## ZMO0992 – Peptidase S10 serine carboxypeptidase, Zymomonas mobilis

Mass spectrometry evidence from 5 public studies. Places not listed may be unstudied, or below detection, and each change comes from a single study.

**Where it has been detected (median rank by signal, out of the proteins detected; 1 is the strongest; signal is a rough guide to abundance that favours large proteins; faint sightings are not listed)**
- cultured cells | #420 of 1600 (5 studies, 320 to 950)

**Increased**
- minimal vs rich medium, anaerobic, growth phase, in Zymomonas mobilis ZM4 cells grown in minimal medium with glucose vs Zymomonas mobilis ZM4 cells grown in rich medium with glucose: 6.3× (n=3)
- minimal vs rich medium, anaerobic, stationary phase, in Zymomonas mobilis ZM4 cells grown in minimal medium with glucose vs Zymomonas mobilis ZM4 cells grown in rich medium with glucose: 8.3× (n=3)
- 0.3 M ethanol vs untreated minimal medium, in Zymomonas mobilis ZM4 cultures grown anaerobically: 1.9× (n=3)

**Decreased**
- lignocellulose-derived inhibitors vs none, early-xylose phase, in xylose-utilizing Zymomonas mobilis 2032 cells fermenting synthetic hydrolysate: 1.5× (n=3)
- 50% hydrolysate vs minimal medium, in Zymomonas mobilis ZM4 cultures grown anaerobically: 2.2× (n=3)
- 100% hydrolysate vs minimal medium, in Zymomonas mobilis ZM4 cultures grown anaerobically: 4.7× (n=3)
- 0.15 M isobutanol vs untreated minimal medium, in Zymomonas mobilis ZM4 cultures grown anaerobically: 3.1× (n=4)